## VIT_08s0007g07560 Glucan endo-1,3-beta-D-glucosidase in Vitis vinifera

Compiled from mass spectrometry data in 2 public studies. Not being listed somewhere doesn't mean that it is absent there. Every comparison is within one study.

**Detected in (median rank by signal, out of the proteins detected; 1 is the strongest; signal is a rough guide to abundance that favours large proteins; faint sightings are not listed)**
leaf petiole	no. 480 of 3900 (1 study)
leaf petiole (Vitis vinifera with Grapevine red blotch virus)	no. 660 of 4000 (1 study)
berry mesocarp	no. 880 of 1400 (1 study)

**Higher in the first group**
veraison vs pre-veraison [berry mesocarp of Niagara Rosada grapevine]: 3.7x (n=3)
post-veraison vs pre-veraison [berry mesocarp of Niagara Rosada grapevine]: 5.7x (n=3)
post-veraison vs veraison [berry mesocarp of Niagara Rosada grapevine]: 1.5x (n=3)